Danio rerio Essential MCU regulator, mitochondrial (smdt1b) [A0A0J9YJ98]

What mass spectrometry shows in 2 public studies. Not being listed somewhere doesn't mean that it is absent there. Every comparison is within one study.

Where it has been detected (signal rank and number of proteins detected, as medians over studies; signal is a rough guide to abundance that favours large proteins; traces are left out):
• larval trunk [#2300 of 5700 (1 study)]

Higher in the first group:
• day 14 (stationary phase) vs day 8 (exponential phase) — zebrafish PAC2 embryonic cell line cultured cells — 1.8-fold (n=4)
• day 28 (late stationary phase) vs day 4 (early exponential phase) — zebrafish PAC2 embryonic cell line cultured cells — 3.1-fold (n=3)